**TGGT1_207440 (ribosomal protein RPS4), Toxoplasma gondii**

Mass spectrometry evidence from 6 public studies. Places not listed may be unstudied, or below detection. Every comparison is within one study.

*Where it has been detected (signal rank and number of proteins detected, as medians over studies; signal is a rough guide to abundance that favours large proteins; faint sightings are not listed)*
* tachyzoites [#71 of 4400 (3 studies, 64 to 160)]
* cultured cells [#69 of 2600 (1 study)]

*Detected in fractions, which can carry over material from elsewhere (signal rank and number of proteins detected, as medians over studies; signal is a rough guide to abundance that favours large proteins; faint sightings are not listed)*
* tachyzoites, cytoskeleton [#170 of 980 (1 study)]

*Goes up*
* Toxoplasma gondii infection vs uninfected, in cultured human cells: quantified only in infected (n=6)

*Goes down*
* iron depletion (deferoxamine) vs control, in Toxoplasma gondii GT1 tachyzoites purified from infected human foreskin fibroblast cultures: 1.5x (n=3)